# TG 14:0_16:1_22:6

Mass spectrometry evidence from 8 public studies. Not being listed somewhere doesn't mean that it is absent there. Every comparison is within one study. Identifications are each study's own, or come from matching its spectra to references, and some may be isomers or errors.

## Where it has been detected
  liver (Mus musculus) | 2 studies
  brown adipose tissue (Mus musculus) | 1 study
  testis (Mus musculus) | 1 study
  lung airways (Mus musculus) | 1 study
  adipose tissue (Mus musculus) | 1 study
  liver tumor (Mus musculus) | 1 study
  CD8+ T cells (Mus musculus) | 1 study
  mPDAC1 cells (Mus musculus) | 1 study
  pancreatic cancer cells (Mus musculus) | 1 study

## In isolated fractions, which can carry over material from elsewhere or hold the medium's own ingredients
  skeletal muscle, mitochondria (Mus musculus) | 1 study

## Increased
  phosphoethanolamine (3 days) vs control medium — activated OT-I CD8+ T cells from mice expanded in culture — 1.7x (n=5)
  ozone vs filtered air, saline-sensitized — microdissected lung airways of adult male BALB/c mice — 1.6x (n=8)
  alpha-eleostearic acid (50 uM, 24 h) vs vehicle, in RPMI — mouse pancreatic ductal adenocarcinoma mPDAC1 cells cultured in RPMI — 2.8x (n=3)
  alpha-eleostearic acid (50 uM, 24 h) vs vehicle, in TIFM plus arginine — mouse pancreatic ductal adenocarcinoma mPDAC1 cells cultured in TIFM supplemented with arginine (1.149 mM) — 2x (n=3)

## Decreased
  house dust mite sensitization vs saline, filtered air — microdissected lung airways of adult male BALB/c mice — 1.5x (n=8)
  lipid-depleted vs lipid-replete serum, in RPMI — KrasG12D; Trp53-null mouse pancreatic ductal adenocarcinoma cells (mPDAC1) cultured in RPMI-1640 — 3.3x (n=3)
  lipid-depleted vs lipid-replete serum, in TIFM — KrasG12D; Trp53-null mouse pancreatic ductal adenocarcinoma cells (mPDAC1) cultured in TIFM — 6.1x (n=3)
  lipid-depleted vs lipid-replete serum, in TIFM + arginine — KrasG12D; Trp53-null mouse pancreatic ductal adenocarcinoma cells (mPDAC1) cultured in TIFM supplemented with 1.149 mM arginine — 3.7x (n=3)
  arginine supplementation (1.149 mM) vs none, in TIFM with lipid-replete serum — KrasG12D; Trp53-null mouse pancreatic ductal adenocarcinoma cells (mPDAC1) cultured in TIFM supplemented with 1.149 mM arginine vs KrasG12D; Trp53-null mouse pancreatic ductal adenocarcinoma cells (mPDAC1) cultured in TIFM — 1.6x (n=3)